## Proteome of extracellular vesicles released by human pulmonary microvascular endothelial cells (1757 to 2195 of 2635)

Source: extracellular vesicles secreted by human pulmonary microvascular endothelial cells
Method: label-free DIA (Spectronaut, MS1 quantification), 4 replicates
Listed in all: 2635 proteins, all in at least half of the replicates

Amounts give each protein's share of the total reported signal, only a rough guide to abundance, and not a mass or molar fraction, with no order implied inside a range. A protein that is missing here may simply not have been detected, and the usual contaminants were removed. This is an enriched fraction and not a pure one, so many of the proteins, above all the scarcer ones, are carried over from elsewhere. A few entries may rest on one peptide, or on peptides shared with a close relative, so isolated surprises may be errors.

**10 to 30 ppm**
symbol,protein,usual location
ABCC1,Multidrug resistance-associated protein 1,cell membrane and basolateral cell membrane
ACIN1,Apoptotic chromatin condensation inducer in the nucleus,nucleus and nucleoplasm
ACP1,Low molecular weight phosphotyrosine protein phosphatase,cytoplasm
ACSS2,"Acetyl-coenzyme A synthetase, cytoplasmic",cytoplasm and cytosol
ACTR1B,Beta-centractin,cytoplasm and cytoskeleton
ACYP1,Acylphosphatase-1,
ADAM17,Disintegrin and metalloproteinase domain-containing protein 17,cell membrane
ADAP1,Arf-GAP with dual PH domain-containing protein 1,nucleus and cytoplasm
ADD2,Beta-adducin,cytoplasm and cytoskeleton
ADD3,Gamma-adducin,cytoplasm and cytoskeleton
ADGRE5,Adhesion G protein-coupled receptor E5,cell membrane and secreted
ADRM1,Proteasomal ubiquitin receptor ADRM1,cytoplasm and nucleus
AEBP1,Adipocyte enhancer-binding protein 1,secreted and cytoplasm
AGO2,Protein argonaute-2,cytoplasm and p-body
AIMP1,Aminoacyl tRNA synthase complex-interacting multifunctional protein 1,nucleus and cytoplasm
ALAD,Delta-aminolevulinic acid dehydratase,cytoplasm and cytosol
ALDH18A1,Delta-1-pyrroline-5-carboxylate synthase,mitochondrion
ALDH3A2,Aldehyde dehydrogenase family 3 member A2,microsome membrane and endoplasmic reticulum
ALDOB,Fructose-bisphosphate aldolase B,cytoplasm and cytosol
ALYREF,THO complex subunit 4,nucleus and cytoplasm
AMDHD2,N-acetylglucosamine-6-phosphate deacetylase,
AMPH,Amphiphysin,cytoplasmic vesicle and secretory vesicle
ANKRD28,Serine/threonine-protein phosphatase 6 regulatory ankyrin repeat subunit A,nucleus and nucleoplasm
ANO6,Anoctamin-6,cell membrane
ANTXR2,Anthrax toxin receptor 2,cell membrane and endoplasmic reticulum
AP3S1,AP-3 complex subunit sigma-1,Golgi and cytoplasmic vesicle membrane
APBB1IP,Amyloid beta A4 precursor protein-binding family B member 1-interacting protein,cell membrane and cell projection
APH1A,Gamma-secretase subunit APH-1A,endoplasmic reticulum and Golgi
APIP,Methylthioribulose-1-phosphate dehydratase,cytoplasm
AQP4,Aquaporin-4,cell membrane and basolateral cell membrane
AQR,RNA helicase aquarius,nucleus and nucleoplasm
ARHGAP17,Rho GTPase-activating protein 17,membrane and cytoplasm
ARHGAP18,Rho GTPase-activating protein 18,cytoplasm
ARL15,ADP-ribosylation factor-like protein 15,
ARRB1,Beta-arrestin-1,cytoplasm and nucleus
ARSJ,Arylsulfatase J,secreted
ASL,Argininosuccinate lyase,
ATP2A2,Sarcoplasmic/endoplasmic reticulum calcium ATPase 2,endoplasmic reticulum and sarcoplasmic reticulum membrane
ATP8A1,Phospholipid-transporting ATPase IA,cytoplasmic vesicle and secretory vesicle
ATXN10,Ataxin-10,cytoplasm and perinuclear region
B4GALT3,"Beta-1,4-galactosyltransferase 3",Golgi
BAG2,BAG family molecular chaperone regulator 2,
BAIAP2,BAR/IMD domain-containing adapter protein 2,cytoplasm and membrane
BCAT1,"Branched-chain-amino-acid aminotransferase, cytosolic",cytoplasm
BHMT/BHMT2,Betaine--homocysteine S-methyltransferase 1,cytoplasm and cytosol
BOLA2,BolA-like protein 2,cytoplasm and nucleus
BPNT1,"3'(2'),5'-bisphosphate nucleotidase 1",
BRIX1,Ribosome biogenesis protein BRX1 homolog,nucleus and nucleolus
BZW2,eIF5-mimic protein 1,cytoplasm
C1QTNF5,Complement C1q tumor necrosis factor-related protein 5,secreted
CA9,Carbonic anhydrase 9,nucleus and nucleolus
CALD1,Caldesmon,cytoplasm and cytoskeleton
CAPN5,Calpain-5,
CAPRIN1,Caprin-1,cytoplasm and cytoplasmic ribonucleoprotein granule
CARHSP1,Calcium-regulated heat-stable protein 1,cytoplasm and p-body
CBX3,Chromobox protein homolog 3,nucleus
CCDC50,Coiled-coil domain-containing protein 50,cytoplasm
CD99L2,CD99 antigen-like protein 2,cell membrane and cell junction
CDK2,Cyclin-dependent kinase 2,cytoplasm and cytoskeleton
CDKN2A,Cyclin-dependent kinase inhibitor 2A,cytoplasm and nucleus
CDV3,Protein CDV3 homolog,cytoplasm
CGAS,Cyclic GMP-AMP synthase,nucleus and chromosome
CHAF1B,Chromatin assembly factor 1 subunit B,nucleus and cytoplasm
CHL1,Neural cell adhesion molecule L1-like protein,cell membrane and secreted
CHP1,Calcineurin B homologous protein 1,nucleus and cytoplasm
CHST12,Carbohydrate sulfotransferase 12,Golgi
CIAPIN1,Anamorsin,cytoplasm and nucleus
CLCN7,H(+)/Cl(-) exchange transporter 7,lysosome
CLIP1,CAP-Gly domain-containing linker protein 1,cytoplasm and cytoskeleton
CLMP,CXADR-like membrane protein,cell junction and tight junction
CLUH,Clustered mitochondria protein homolog,cytoplasm and cytoplasmic granule
CNBP,CCHC-type zinc finger nucleic acid binding protein,nucleus and cytoplasm
CNN3,Calponin-3,
CNTN2,Contactin-2,cell membrane
COL2A1,Collagen alpha-1(II) chain,secreted and extracellular space
COX4I1,"Cytochrome c oxidase subunit 4 isoform 1, mitochondrial",mitochondrion
CP,Ceruloplasmin,secreted
CPM,Carboxypeptidase M,cell membrane
CSDE1,Cold shock domain-containing protein E1,cytoplasm and stress granule
CSNK1G2/CSNK1G3,Casein kinase I isoform gamma-2,cytoplasm and cell cortex
CSTF1,Cleavage stimulation factor subunit 1,nucleus
CSTF2,Cleavage stimulation factor subunit 2,nucleus
CSTF3,Cleavage stimulation factor subunit 3,nucleus
CTNNBL1,Beta-catenin-like protein 1,nucleus and cytoplasm
CTPS1,CTP synthase 1,cytoplasm and cytosol
CTSC,Dipeptidyl peptidase 1,lysosome
CTTN,Src substrate cortactin,cytoplasm and cytoskeleton
CUL1,Cullin-1,
CYFIP2,Cytoplasmic FMR1-interacting protein 2,cytoplasm and nucleus
DBN1,Drebrin,cytoplasm and cell projection
DBR1,Lariat debranching enzyme,nucleus
DCBLD2,"Discoidin, CUB and LCCL domain-containing protein 2",membrane
DCTN4,Dynactin subunit 4,cytoplasm and cytoskeleton
DCTPP1,dCTP pyrophosphatase 1,mitochondrion and nucleus
DDAH2,Putative hydrolase DDAH2,cytoplasm and mitochondrion
DECR1,"2,4-dienoyl-CoA reductase [(3E)-enoyl-CoA-producing], mitochondrial",mitochondrion
DKK1,Dickkopf-related protein 1,secreted
DNAJC13,DnaJ homolog subfamily C member 13,early endosome and early endosome membrane
DNAJC9,DnaJ homolog subfamily C member 9,nucleus and cytoplasm
DNASE1L1,Deoxyribonuclease-1-like 1,endoplasmic reticulum
DNASE2,Deoxyribonuclease-2-alpha,lysosome
DRAP1,Dr1-associated corepressor,nucleus
DRG2,Developmentally-regulated GTP-binding protein 2,nucleus and cytoplasm
DST,Dystonin,cytoplasm and cytoskeleton
ECPAS,Proteasome adapter and scaffold protein ECM29,endoplasmic reticulum and endosome
EFHD2,EF-hand domain-containing protein D2,membrane raft
EIF1B/EIF1,Eukaryotic translation initiation factor 1b,
EIF2AK2,"Interferon-induced, double-stranded RNA-activated protein kinase",cytoplasm and nucleus
EIF3J,Eukaryotic translation initiation factor 3 subunit J,cytoplasm
EIF4G2,Eukaryotic translation initiation factor 4 gamma 2,
EIF5B,Eukaryotic translation initiation factor 5B,cytoplasm
ELP2,Elongator complex protein 2,cytoplasm and nucleus
ELP3,Elongator complex protein 3,cytoplasm and nucleus
ENPP1,Ectonucleotide pyrophosphatase/phosphodiesterase family member 1,cell membrane and basolateral cell membrane
EPHA6,Ephrin type-A receptor 6,membrane
ERAP1,Endoplasmic reticulum aminopeptidase 1,endoplasmic reticulum
ERAP2,Endoplasmic reticulum aminopeptidase 2,endoplasmic reticulum
ESYT2,Extended synaptotagmin-2,cell membrane and endoplasmic reticulum
EXOSC4,Exosome complex component RRP41,cytoplasm and nucleus
EXOSC5,Exosome complex component RRP46,nucleus and nucleolus
EXOSC9,Exosome complex component RRP45,cytoplasm and nucleus
FAM171A1,Protein FAM171A1,cell membrane
FAM20C,Extracellular serine/threonine protein kinase FAM20C,Golgi and secreted
FAP,Prolyl endopeptidase FAP,cell surface and cell membrane
FBLN7,Fibulin-7,secreted and extracellular space
FGF2,Fibroblast growth factor 2,secreted and nucleus
FGFRL1,Fibroblast growth factor receptor-like 1,membrane
FHL1,Four and a half LIM domains protein 1,cytoplasm and nucleus
FKBP5,Peptidyl-prolyl cis-trans isomerase FKBP5,cytoplasm and nucleus
FLII,Protein flightless-1 homolog,nucleus and cytoplasm
FMNL2,Formin-like protein 2,cytoplasm
FNTA,Protein farnesyltransferase/geranylgeranyltransferase type-1 subunit alpha,
FNTB,Protein farnesyltransferase subunit beta,
FSD1,Fibronectin type III and SPRY domain-containing protein 1,cytoplasm and cytoskeleton
FUBP1,Far upstream element-binding protein 1,nucleus
FUS,RNA-binding protein FUS,nucleus
FZD2,Frizzled-2,membrane and cell membrane
G3BP1,Ras GTPase-activating protein-binding protein 1,cytoplasm and cytosol
G3BP2,Ras GTPase-activating protein-binding protein 2,cytoplasm and stress granule
GAPVD1,GTPase-activating protein and VPS9 domain-containing protein 1,membrane and endosome
GAS6,Growth arrest-specific protein 6,secreted
GATD3,"Glutamine amidotransferase-like class 1 domain-containing protein 3, mitochondrial",mitochondrion
GCN1,Stalled ribosome sensor GCN1,cytoplasm
GDA,Guanine deaminase,
GFUS,GDP-L-fucose synthase,
GIPC1,PDZ domain-containing protein GIPC1,cytoplasm and membrane
GNPTG,N-acetylglucosamine-1-phosphotransferase subunit gamma,secreted and Golgi
GRB2,Growth factor receptor-bound protein 2,nucleus and cytoplasm
GSTM2,Glutathione S-transferase Mu 2,cytoplasm
GUSB,Beta-glucuronidase,lysosome
H6PD,GDH/6PGL endoplasmic bifunctional protein,endoplasmic reticulum
HABP2,Factor VII-activating protease,secreted
HADHA,"Trifunctional enzyme subunit alpha, mitochondrial",mitochondrion
HDAC1,Histone deacetylase 1,nucleus
HDGF,Hepatoma-derived growth factor,nucleus and cytoplasm
HDLBP,Vigilin,cytoplasm and nucleus
HEBP2,Heme-binding protein 2,cytoplasm and mitochondrion
HEXA,Beta-hexosaminidase subunit alpha,lysosome
HK2,Hexokinase-2,mitochondrion and cytoplasm
HMGA1,High mobility group protein HMG-I/HMG-Y,nucleus and chromosome
HMGB1,High mobility group protein B1,nucleus and chromosome
HNRNPH1,Heterogeneous nuclear ribonucleoprotein H,nucleus and nucleoplasm
HNRNPM,Heterogeneous nuclear ribonucleoprotein M,nucleus and nucleolus
HNRNPR,Heterogeneous nuclear ribonucleoprotein R,nucleus and microsome
HOOK3,Protein Hook homolog 3,cytoplasm and cytoskeleton
HRAS,GTPase HRas,cell membrane and Golgi
HSP90AA4P,Putative heat shock protein HSP 90-alpha A4,cytoplasm
HSPA12A,Heat shock 70 kDa protein 12A,cytoplasm and nucleus
HSPBP1,Hsp70-binding protein 1,
HTRA2,"Serine protease HTRA2, mitochondrial",mitochondrion and endoplasmic reticulum
ICAM5,Intercellular adhesion molecule 5,membrane
IFI30,Gamma-interferon-inducible lysosomal thiol reductase,secreted and lysosome
IFITM2,Interferon-induced transmembrane protein 2,cell membrane and lysosome
IFT25,Intraflagellar transport protein 25 homolog,cell projection and cilium
IGFBP4,Insulin-like growth factor-binding protein 4,secreted
IGFBP6,Insulin-like growth factor-binding protein 6,secreted
IL6ST,Interleukin-6 receptor subunit beta,cell membrane and secreted
IMPDH2,Inosine-5'-monophosphate dehydrogenase 2,cytoplasm and nucleus
IPO11,Importin-11,cytoplasm and nucleus
ISYNA1,Inositol-3-phosphate synthase 1,cytoplasm
ITGB3,Integrin beta-3,cell membrane and cell projection
IVD,"Isovaleryl-CoA dehydrogenase, mitochondrial",mitochondrion
KDELR1/KDELR2,ER lumen protein-retaining receptor 1,Golgi and cytoplasmic vesicle
KDSR,3-ketodihydrosphingosine reductase,endoplasmic reticulum
KHSRP,Far upstream element-binding protein 2,nucleus and cytoplasm
KYAT3,Kynurenine--oxoglutarate transaminase 3,
LIMS1,LIM and senescent cell antigen-like-containing domain protein 1,cell junction and focal adhesion
LMBRD1,Lysosomal cobalamin transport escort protein LMBD1,endoplasmic reticulum and lysosome
LMO7,LIM domain only protein 7,
LPAR1,Lysophosphatidic acid receptor 1,cell surface and cell membrane
LRRC8A,Volume-regulated anion channel subunit LRRC8A,cell membrane and lysosome
LRSAM1,E3 ubiquitin-protein ligase LRSAM1,cytoplasm
LSM2,U6 snRNA-associated Sm-like protein LSm2,nucleus
LSM6,U6 snRNA-associated Sm-like protein LSm6,cytoplasm and nucleus
LTBP3,Latent-transforming growth factor beta-binding protein 3,secreted and extracellular space
LUC7L2,Putative RNA-binding protein Luc7-like 2,nucleus and nucleoplasm
LY96,Lymphocyte antigen 96,secreted and extracellular space
MAN1A2,"Mannosyl-oligosaccharide 1,2-alpha-mannosidase IB",Golgi
MAN2A1,Alpha-mannosidase 2,Golgi
MAN2B2,Epididymis-specific alpha-mannosidase,secreted
MAP1A,Microtubule-associated protein 1A,cytoplasm and cytoskeleton
MAP2K2,Dual specificity mitogen-activated protein kinase kinase 2,cytoplasm and membrane
MAP4K4,Mitogen-activated protein kinase kinase kinase kinase 4,cytoplasm
MAPK14,Mitogen-activated protein kinase 14,cytoplasm and nucleus
MAT1A,S-adenosylmethionine synthase isoform type-1,
MCM4,DNA replication licensing factor MCM4,nucleus and chromosome
MCM7,DNA replication licensing factor MCM7,nucleus and chromosome
MCMBP,Mini-chromosome maintenance complex-binding protein,nucleus
MDK,Midkine,secreted
ME2,"NAD-dependent malic enzyme, mitochondrial",mitochondrion
MLEC,Malectin,endoplasmic reticulum
MLF2,Myeloid leukemia factor 2,cytoplasm and nucleus
MMP1,Interstitial collagenase,secreted and extracellular space
MRC2,C-type mannose receptor 2,membrane
MRPL46,Large ribosomal subunit protein mL46,mitochondrion
MYBBP1A,Myb-binding protein 1A,cytoplasm and nucleus
MYO18A,Unconventional myosin-XVIIIa,Golgi and cytoplasm
MYO1E,Unconventional myosin-Ie,cytoplasm and cytoskeleton
NAE1,NEDD8-activating enzyme E1 regulatory subunit,cell membrane
NAP1L1,Nucleosome assembly protein 1-like 1,nucleus and melanosome
NAPRT,Nicotinate phosphoribosyltransferase,cytoplasm and cytosol
NCBP2,Nuclear cap-binding protein subunit 2,nucleus and cytoplasm
NDFIP1,NEDD4 family-interacting protein 1,endosome membrane and Golgi
NDUFA10,"NADH dehydrogenase [ubiquinone] 1 alpha subcomplex subunit 10, mitochondrial",mitochondrion
NDUFS3,"NADH dehydrogenase [ubiquinone] iron-sulfur protein 3, mitochondrial",mitochondrion
NELFB,Negative elongation factor B,nucleus
NHERF2,Na(+)/H(+) exchange regulatory cofactor NHE-RF2,endomembrane system and nucleus
NLE1,Notchless protein homolog 1,nucleus and nucleolus
NLGN2,Neuroligin-2,cell membrane and postsynaptic cell membrane
NME3,Nucleoside diphosphate kinase 3,mitochondrion and cytoplasm
NMT1,Glycylpeptide N-tetradecanoyltransferase 1,cytoplasm and cytosol
NPLOC4,Nuclear protein localization protein 4 homolog,cytoplasm and cytosol
NPTN,Neuroplastin,cell membrane and postsynaptic density
NPTX1,Neuronal pentraxin-1,secreted and cytoplasmic vesicle
NRP2,Neuropilin-2,membrane and secreted
NRXN1,Neurexin-1,presynaptic cell membrane
NSFL1C,NSFL1 cofactor p47,nucleus and Golgi
NSRP1,Nuclear speckle splicing regulatory protein 1,nucleus
NUDCD1,NudC domain-containing protein 1,cytoplasm and nucleus
NUDT3,Diphosphoinositol polyphosphate phosphohydrolase 1,cytoplasm and nucleus
NUDT5,ADP-sugar pyrophosphatase,nucleus
NUP214,Nuclear pore complex protein Nup214,nucleus and nuclear pore complex
NUP93,Nuclear pore complex protein Nup93,nucleus and nuclear pore complex
NUP98,Nuclear pore complex protein Nup98-Nup96,nucleus and nuclear pore complex
NXF1,Nuclear RNA export factor 1,nucleus and nucleoplasm
OAT,"Ornithine aminotransferase, mitochondrial",mitochondrion
OCLN,Occludin,cell membrane and cell junction
OPCML,Opioid-binding protein/cell adhesion molecule,cell membrane
OXSR1,Serine/threonine-protein kinase OSR1,cytoplasm
PACSIN1,Protein kinase C and casein kinase substrate in neurons protein 1,cytoplasm and cell projection
PAIP1,Polyadenylate-binding protein-interacting protein 1,cytoplasm
PAK2,Serine/threonine-protein kinase PAK 2,cytoplasm and nucleus
PALS2,Protein PALS2,membrane
PAPSS1,Bifunctional 3'-phosphoadenosine 5'-phosphosulfate synthase 1,
PARVA,Alpha-parvin,cell junction and focal adhesion
PC,"Pyruvate carboxylase, mitochondrial",mitochondrion
PCCA,"Propionyl-CoA carboxylase alpha chain, mitochondrial",mitochondrion
PCDH12,Protocadherin-12,cell membrane and cell junction
PCDHGA12/PCDHGB6/PCDHGB3/…,Protocadherin gamma-A12,cell membrane
PCOLCE,Procollagen C-endopeptidase enhancer 1,secreted
PCOLCE2,Procollagen C-endopeptidase enhancer 2,secreted
PDCD10,Programmed cell death protein 10,cytoplasm and Golgi
PDCD1LG2,Programmed cell death 1 ligand 2,secreted and endomembrane system
PDIA4,Protein disulfide-isomerase A4,endoplasmic reticulum and melanosome
PDS5A,Sister chromatid cohesion protein PDS5 homolog A,nucleus
PELP1,"Proline-, glutamic acid- and leucine-rich protein 1",nucleus and nucleolus
PFDN5,Prefoldin subunit 5,nucleus and cytoplasm
PHB1,Prohibitin 1,mitochondrion and nucleus
PHF24,PHD finger protein 24,
PHF6,PHD finger protein 6,nucleus and nucleolus
PI4K2A,Phosphatidylinositol 4-kinase type 2-alpha,Golgi and membrane raft
PIP4K2B,Phosphatidylinositol 5-phosphate 4-kinase type-2 beta,endoplasmic reticulum and cell membrane
PITHD1,PITH domain-containing protein 1,cytoplasm
PITRM1,"Presequence protease, mitochondrial",mitochondrion
PLA2G15,Lysosomal phospholipase A and acyltransferase,lysosome and secreted
PLAA,Phospholipase A-2-activating protein,nucleus and cytoplasm
PLBD2,Putative phospholipase B-like 2,lysosome
PLCB1,"1-phosphatidylinositol 4,5-bisphosphate phosphodiesterase beta-1",nucleus and cytoplasm
PLCB3,"1-phosphatidylinositol 4,5-bisphosphate phosphodiesterase beta-3",cytoplasm and membrane
PLCG1,"1-phosphatidylinositol 4,5-bisphosphate phosphodiesterase gamma-1",cell projection and lamellipodium
PLPP1,Phospholipid phosphatase 1,cell membrane and apical cell membrane
PLPP2,Phospholipid phosphatase 2,membrane and cell membrane
PLPP3,Phospholipid phosphatase 3,cell membrane and basolateral cell membrane
PLRG1,Pleiotropic regulator 1,nucleus
PM20D2,Xaa-Arg dipeptidase,
PML,Protein PML,nucleus and nucleoplasm
PMPCB,Mitochondrial-processing peptidase subunit beta,mitochondrion
PNN,Pinin,nucleus and cell junction
POLE3,DNA polymerase epsilon subunit 3,nucleus
POLR2B,DNA-directed RNA polymerase II subunit RPB2,nucleus
POP1,Ribonucleases P/MRP protein subunit POP1,nucleus and nucleolus
POU6F2,"POU domain, class 6, transcription factor 2",nucleus
PPCS,Phosphopantothenate--cysteine ligase,
PPIC,Peptidyl-prolyl cis-trans isomerase C,cytoplasm
PPL,Periplakin,cell junction and desmosome
PPM1A,Protein phosphatase 1A,nucleus and cytoplasm
PPM1G,Protein phosphatase 1G,cytoplasm and membrane
PPME1,Protein phosphatase methylesterase 1,
PPP4C,Serine/threonine-protein phosphatase 4 catalytic subunit,cytoplasm and nucleus
PPP4R3A,Serine/threonine-protein phosphatase 4 regulatory subunit 3A,cytoplasm and cytoskeleton
PPP6R3,Serine/threonine-protein phosphatase 6 regulatory subunit 3,cytoplasm and nucleus
PPT1,Palmitoyl-protein thioesterase 1,lysosome and secreted
PRG4,Proteoglycan 4,secreted
PROCR,Endothelial protein C receptor,membrane
PRPSAP2,Phosphoribosyl pyrophosphate synthase-associated protein 2,
PSIP1,PC4 and SFRS1-interacting protein,nucleus
PSMB10,Proteasome subunit beta type-10,cytoplasm and nucleus
PSPC1,Paraspeckle component 1,nucleus and nucleolus
PTBP1,Polypyrimidine tract-binding protein 1,nucleus
PTK2,Focal adhesion kinase 1,cell junction and focal adhesion
PTP4A1,Protein tyrosine phosphatase type IVA 1,cell membrane and early endosome
PTPN23,Tyrosine-protein phosphatase non-receptor type 23,nucleus and cytoplasm
PTPRA,Receptor-type tyrosine-protein phosphatase alpha,cell membrane and cell junction
PUM3,Pumilio homolog 3,nucleus and nucleolus
PWP1,Periodic tryptophan protein 1 homolog,nucleus and nucleolus
RAB18,Ras-related protein Rab-18,endoplasmic reticulum and Golgi
RAB1A,Ras-related protein Rab-1A,Golgi and endoplasmic reticulum
RAB27A,Ras-related protein Rab-27A,membrane and melanosome
RAB3C,Ras-related protein Rab-3C,cell membrane
RABL6,Rab-like protein 6,cytoplasm and nucleus
RAD23A,UV excision repair protein RAD23 homolog A,nucleus
RALB,Ras-related protein Ral-B,cell membrane and midbody
RALY,RNA-binding protein Raly,nucleus
RBM8A,RNA-binding protein 8A,nucleus and cytoplasm
RBMX,"RNA-binding motif protein, X chromosome",nucleus
RELA,Transcription factor p65,nucleus and cytoplasm
REXO2,"Oligoribonuclease, mitochondrial",mitochondrion and cytoplasm
RFTN1,Raftlin,cell membrane and cytoplasm
RGMB,Repulsive guidance molecule B,cell membrane and membrane raft
RMDN3,Regulator of microtubule dynamics protein 3,mitochondrion and cytoplasm
RPA3,Replication protein A 14 kDa subunit,nucleus
RPL23A,Large ribosomal subunit protein uL23,cytoplasm and nucleus
RPL35,Large ribosomal subunit protein uL29,cytoplasm
RPL38,Large ribosomal subunit protein eL38,cytoplasm
RPS21,Small ribosomal subunit protein eS21,cytoplasm and cytosol
RPS23,Small ribosomal subunit protein uS12,cytoplasm and cytosol
RPS26/RPS26P11,Small ribosomal subunit protein eS26,cytoplasm and cytosol
S100A1,Protein S100-A1,cytoplasm and sarcoplasmic reticulum
S100A4,Protein S100-A4,secreted and nucleus
SAMHD1,Deoxynucleoside triphosphate triphosphohydrolase SAMHD1,nucleus and chromosome
SARNP,SAP domain-containing ribonucleoprotein,nucleus
SCP2,Sterol carrier protein 2,peroxisome and cytoplasm
SDF4,45 kDa calcium-binding protein,Golgi and cytoplasm
SEC22B,Vesicle-trafficking protein SEC22b,endoplasmic reticulum and Golgi
SECTM1,Secreted and transmembrane protein 1,cell membrane and secreted
SEMA4D,Semaphorin-4D,cell membrane
SEPHS1,"Selenide, water dikinase 1",cell membrane and nucleus
SERPINB6,Serpin B6,cytoplasm
SERPINB8,Serpin B8,cytoplasm
SF3A2,Splicing factor 3A subunit 2,nucleus
SF3A3,Splicing factor 3A subunit 3,nucleus
SF3B2,Splicing factor 3B subunit 2,nucleus
SF3B6,Splicing factor 3B subunit 6,nucleus
SGTA,Small glutamine-rich tetratricopeptide repeat-containing protein alpha,cytoplasm and nucleus
SLC26A6,Solute carrier family 26 member 6,cell membrane and apical cell membrane
SLC35F6,Solute carrier family 35 member F6,mitochondrion and lysosome
SLC39A10,Zinc transporter ZIP10,cell membrane and apical cell membrane
SLC39A14,Metal cation symporter ZIP14,cell membrane and apical cell membrane
SMARCA1,SWI/SNF-related matrix-associated actin-dependent regulator of chromatin subfamily A member 1,nucleus and chromosome
SMARCA5,SWI/SNF-related matrix-associated actin-dependent regulator of chromatin subfamily A member 5,nucleus and chromosome
SMARCC2,SWI/SNF complex subunit SMARCC2,nucleus
SMC2,Structural maintenance of chromosomes protein 2,nucleus and cytoplasm
SMC3,Structural maintenance of chromosomes protein 3,nucleus and chromosome
SMC4,Structural maintenance of chromosomes protein 4,nucleus and cytoplasm
SNRPA,U1 small nuclear ribonucleoprotein A,nucleus
SNRPA1,U2 small nuclear ribonucleoprotein A',nucleus
SNRPGP15/SNRPG,Putative small nuclear ribonucleoprotein G-like protein 15,nucleus
SNX33,Sorting nexin-33,cytoplasm and cytosol
SP100,Nuclear autoantigen Sp-100,nucleus and pml body
SPAG9,C-Jun-amino-terminal kinase-interacting protein 4,cytoplasm and perinuclear region
SPAST,Spastin,membrane and endoplasmic reticulum
SRP14,Signal recognition particle 14 kDa protein,cytoplasm
SRP68,Signal recognition particle subunit SRP68,cytoplasm and nucleus
SRP9,Signal recognition particle 9 kDa protein,cytoplasm
SRSF4,Serine/arginine-rich splicing factor 4,nucleus
SRSF6,Serine/arginine-rich splicing factor 6,nucleus
STAMBP,STAM-binding protein,nucleus and membrane
STX3,Syntaxin-3,apical cell membrane and nucleus
SUGT1,Protein SGT1 homolog,cytoplasm and nucleus
SUMO1,Small ubiquitin-related modifier 1,nucleus and cytoplasm
TACSTD2,Tumor-associated calcium signal transducer 2,membrane
TATDN1,Deoxyribonuclease TATDN1,nucleus
TBC1D15,TBC1 domain family member 15,cytoplasm
TBCA,Tubulin-specific chaperone A,cytoplasm and cytoskeleton
TCN2,Transcobalamin-2,secreted
TECR,Very-long-chain enoyl-CoA reductase,endoplasmic reticulum
THUMPD1,THUMP domain-containing protein 1,
TJP1,Tight junction protein 1,cell membrane and cell junction
TJP2,Tight junction protein 2,cell junction and adherens junction
TK1,"Thymidine kinase, cytosolic",cytoplasm
TM9SF3,Transmembrane 9 superfamily member 3,membrane
TM9SF4,Transmembrane 9 superfamily member 4,membrane and Golgi
TMED10,Transmembrane emp24 domain-containing protein 10,endoplasmic reticulum and Golgi
TMED9,Transmembrane emp24 domain-containing protein 9,endoplasmic reticulum and Golgi
TMEM109,Voltage-gated monoatomic cation channel TMEM109,nucleus and endoplasmic reticulum
TMEM165,Putative divalent cation/proton antiporter TMEM165,Golgi
TMEM50A,Transmembrane protein 50A,membrane
TMEM59,Transmembrane protein 59,late endosome membrane and lysosome
TMX1,Thioredoxin-related transmembrane protein 1,endoplasmic reticulum and mitochondrion
TNPO2,Transportin-2,cytoplasm and nucleus
TOMM70,Mitochondrial import receptor subunit TOM70,mitochondrion
TOP2B,DNA topoisomerase 2-beta,nucleus and nucleolus
TOR3A,Torsin-3A,cytoplasm and endoplasmic reticulum
TPM1,Tropomyosin alpha-1 chain,cytoplasm and cytoskeleton
TPT1,Translationally-controlled tumor protein,cytoplasm
TRA2B,Transformer-2 protein homolog beta,nucleus
TRMT1,tRNA (guanine(26)-N(2))-dimethyltransferase,mitochondrion and nucleus
TRNT1,"CCA tRNA nucleotidyltransferase 1, mitochondrial",mitochondrion and cytoplasm
TSNAX,Translin-associated protein X,cytoplasm and perinuclear region
TSPAN15,Tetraspanin-15,cell membrane and late endosome membrane
TSPAN17,Tetraspanin-17,cell membrane
TST,Thiosulfate sulfurtransferase,mitochondrion
TUBB1,Tubulin beta-1 chain,cytoplasm and cytoskeleton
TUBB6,Tubulin beta-6 chain,cytoplasm and cytoskeleton
TXLNA,Alpha-taxilin,
UAP1,UDP-N-acetylhexosamine pyrophosphorylase,cytoplasm and cytosol
UBE2E1/UBE2E3/UBE2E2,Ubiquitin-conjugating enzyme E2 E1,nucleus
UBE2L3,Ubiquitin-conjugating enzyme E2 L3,nucleus and cytoplasm
UBXN1,UBX domain-containing protein 1,cytoplasm
UCHL3,Ubiquitin carboxyl-terminal hydrolase isozyme L3,cytoplasm
USP39,Ubiquitin carboxyl-terminal hydrolase 39,nucleus
VANGL1,Vang-like protein 1,cell membrane
VAPA,Vesicle-associated membrane protein-associated protein A,endoplasmic reticulum and cell membrane
VBP1,Prefoldin subunit 3,cytoplasm and nucleus
VPS13C,Intermembrane lipid transfer protein VPS13C,mitochondrion and lipid droplet
VPS37C,Vacuolar protein sorting-associated protein 37C,late endosome membrane
VPS45,Vacuolar protein sorting-associated protein 45,Golgi and endosome membrane
VPS51,Vacuolar protein sorting-associated protein 51 homolog,Golgi and recycling endosome
WASHC5,WASH complex subunit 5,cytoplasm and cytosol
WDFY1,WD repeat and FYVE domain-containing protein 1,early endosome
WDR18,WD repeat-containing protein 18,nucleus and nucleolus
WDR26,WD repeat-containing protein 26,cytoplasm and nucleus
WDR44,WD repeat-containing protein 44,cytoplasm and cytosol
WDR48,WD repeat-containing protein 48,nucleus and cytoplasm
WWP2,NEDD4-like E3 ubiquitin-protein ligase WWP2,nucleus
XRN2,5'-3' exoribonuclease 2,nucleus and nucleolus
YTHDF3/YTHDF2,YTH domain-containing family protein 3,cytoplasm and cytosol
ZDHHC20,Palmitoyltransferase ZDHHC20,Golgi and cell membrane
ZYX,Zyxin,cytoplasm and cytoskeleton